# CTHT_0005540 (Actin-related protein 2/3 complex subunit 5) in Chaetomium thermophilum

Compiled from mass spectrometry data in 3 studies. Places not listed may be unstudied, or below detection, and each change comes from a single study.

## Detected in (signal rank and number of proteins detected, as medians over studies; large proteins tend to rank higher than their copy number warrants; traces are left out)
- mycelium: #960 of 3700 (1 study)
- cultured cells: #1200 of 5000 (1 study)

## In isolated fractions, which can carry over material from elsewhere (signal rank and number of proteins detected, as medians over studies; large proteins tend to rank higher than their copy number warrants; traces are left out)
- cultured cells, high-molecular-weight SEC fractions: #640 of 3000 (1 study)